Small molecules identified in eggplant (Solanum melongena) leaves by untargeted LC-MS/MS

Leaves of eggplant, Solanum melongena, were extracted and analysed by reverse-phase LC-MS/MS in positive ion mode. Like other nightshades, eggplant makes steroidal glycoalkaloids. Compounds were named by matching fragment spectra to reference libraries, so the list covers only a few well-matched molecules.

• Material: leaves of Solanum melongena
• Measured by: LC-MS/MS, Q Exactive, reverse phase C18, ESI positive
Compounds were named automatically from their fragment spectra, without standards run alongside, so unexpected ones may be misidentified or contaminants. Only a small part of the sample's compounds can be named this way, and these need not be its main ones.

• Dihydroactinidiolide
• Feruloyltyramine
• Loliolide
• N-(4-acetamidobutyl)-3-(4-hydroxy-3-methoxyphenyl)prop-2-enamide
• Solasodine

Solasodine is the steroidal alkaloid aglycone of eggplant's glycoalkaloids solasonine and solamargine, and these intact glycosides may also contribute to the match. The list also includes two ferulic acid amides, feruloyltyramine and a feruloyl-acetylputrescine. Conjugates of this kind are abundant in Solanaceae.